**Arabidopsis thaliana At5g11340, Acyl-CoA N-acyltransferases (NAT) superfamily protein [AT5G11340]**

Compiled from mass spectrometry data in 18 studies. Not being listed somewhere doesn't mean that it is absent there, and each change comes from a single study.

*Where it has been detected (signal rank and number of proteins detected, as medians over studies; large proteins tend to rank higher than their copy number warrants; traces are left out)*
* cultured cells — no. 1700 of 4700 (2 studies, 1000 to 2300)
* rosette — no. 1800 of 4600 (2 studies, 1500 to 2100)
* seed — no. 2800 of 7800 (1 study)
* seedling — no. 2500 of 5000 (8 studies, middle half 2100 to 3100)
* whole plant — no. 2600 of 4900 (3 studies, 1900 to 6300)

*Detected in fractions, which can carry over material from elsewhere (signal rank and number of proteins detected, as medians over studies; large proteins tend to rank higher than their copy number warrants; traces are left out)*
* cell suspension culture, soluble fraction — no. 540 of 6000 (1 study)

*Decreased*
* nitrogen starvation vs control with nitrogen [Arabidopsis thaliana Col-0 plants]: 1.9x (n=4)
* nitrogen starvation vs control with nitrogen, in atg5 knockout [Arabidopsis thaliana plants]: 1.7x (n=4)

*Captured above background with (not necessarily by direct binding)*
* m7GTP cap pull-down vs blank agarose bead control, TuMV-infected [m7GTP cap pull-downs from whole wild-type Col-0 Arabidopsis thaliana plants vs blank agarose bead pull-downs from whole wild-type Col-0 Arabidopsis thaliana plants]: quantified only in WT TuMV cap (n=2)
* m7GTP cap pull-down vs blank agarose bead control, TuMV-infected [m7GTP cap pull-downs from whole eif4e1 knockout Arabidopsis thaliana plants vs blank agarose bead pull-downs from whole eif4e1 knockout Arabidopsis thaliana plants]: quantified only in KO TuMV cap (n=2)